**PPP1R10 Serine/threonine-protein phosphatase 1 regulatory subunit 10 in Sus scrofa**

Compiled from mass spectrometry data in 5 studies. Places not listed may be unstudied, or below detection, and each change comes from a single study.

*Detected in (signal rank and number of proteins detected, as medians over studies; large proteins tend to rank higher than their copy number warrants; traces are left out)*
pancreatic ductal organoids	no. 3700 of 8300 (1 study)
anterior pituitary cells	no. 3400 of 6400 (1 study)
liver	no. 3800 of 5600 (1 study)
pancreas	no. 4200 of 6500 (2 studies, 3900 to 4500)